# Glycine max LOC100789879 Acetohydroxy-acid reductoisomerase

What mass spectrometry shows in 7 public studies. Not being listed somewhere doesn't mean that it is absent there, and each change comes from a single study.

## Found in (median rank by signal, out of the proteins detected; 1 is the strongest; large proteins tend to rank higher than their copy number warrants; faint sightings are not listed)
- seed: no. 360 of 3500 (1 study)
- leaf: no. 470 of 1900 (3 studies, 440 to 550)
- miso (microbial community with Glycine max): no. 370 of 1200 (1 study)
- alternative protein food: no. 730 of 4300 (1 study)
- root: no. 1100 of 5500 (1 study)
- tofu: no. 540 of 1300 (1 study)
- leaf (Glycine max with Tetranychus urticae): no. 520 of 840 (1 study)